## Formic acid versus water resuspension of the proteinase K-resistant pellet from human HT1197 bladder cancer cells

HT1197 is an invasive human bladder carcinoma cell line. Protease-resistant aggregates were collected by treating lysates with proteinase K and pelleting them through a sucrose cushion. Portions of the pellet were resuspended either in 100% formic acid, which dissolves amyloid fibrils and makes their proteins accessible for gel entry and digestion, or in water, and then compared.

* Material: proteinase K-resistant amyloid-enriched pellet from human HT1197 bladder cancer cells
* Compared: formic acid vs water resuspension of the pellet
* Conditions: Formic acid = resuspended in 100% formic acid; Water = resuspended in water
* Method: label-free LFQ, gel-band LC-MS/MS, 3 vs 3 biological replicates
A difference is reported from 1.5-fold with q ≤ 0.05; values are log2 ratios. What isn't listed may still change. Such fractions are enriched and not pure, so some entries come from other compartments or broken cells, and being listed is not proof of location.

Of 1470 proteins tested, 5 were higher and none lower in “Formic acid” than in “Water”.

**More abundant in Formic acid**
HDAC2/HDAC1 [Q92769]: +2.9, 3/3 agree, q=0.05; CISD1 [Q9NZ45]: +2.7, 3/3 agree, q=0.05; RPL22 [P35268]: +2.2, 3/3 agree, q=0.05; KRT8 [P05787]: +1.7, 3/3 agree, q=0.05; WDR1 [O75083]: +1.5, 3/3 agree, q=0.05.

A handful of proteins pass the test, all higher after formic acid. These include histone deacetylase 1/2, which cannot be told apart here, the mitochondrial outer-membrane protein CISD1, ribosomal protein eL22 and keratin 8. Higher values reflect recovery from the pellet after dissolution, not higher amounts in the cells.